## BP3499, Uncharacterized protein, Bordetella pertussis

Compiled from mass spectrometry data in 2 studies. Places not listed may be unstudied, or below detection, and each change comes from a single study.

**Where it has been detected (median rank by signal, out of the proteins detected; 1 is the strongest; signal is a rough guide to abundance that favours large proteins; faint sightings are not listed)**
* cultured cells: #1300 of 2300 (1 study)

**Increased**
* hfq deletion vs wild type, both in iron-replete medium — Bordetella pertussis Tohama I cultured in Steiner-Scholte medium — quantified only in hfq mutant iron-replete (n=4)
* 50 mM MgSO4 modulating conditions vs non-modulating conditions, in wild type — Bordetella pertussis Tohama I cells grown in Stainer-Scholte medium — 3.9× (n=5)

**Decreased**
* iron-depleted vs iron-replete medium, hfq mutant — Bordetella pertussis Tohama I cultured in Steiner-Scholte medium — quantified only in hfq mutant iron-replete (n=4)